## Conserved oligomeric Golgi complex subunit 2 (cogc-2), Caenorhabditis elegans

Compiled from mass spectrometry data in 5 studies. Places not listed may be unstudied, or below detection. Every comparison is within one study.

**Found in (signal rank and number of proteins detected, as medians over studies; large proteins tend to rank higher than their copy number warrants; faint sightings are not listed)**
• young adult | #2900 of 5200 (2 studies, 2600 to 3200)
• L4 larva | #3400 of 6000 (1 study)
• whole body | #3400 of 5300 (2 studies, 3100 to 3600)

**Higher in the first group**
• added Hsp17 vs no added chaperone, in soluble fraction of lysate from non-synchronized hsp-17 deletion Caenorhabditis elegans heated at 37 °C: 7.4× (n=4)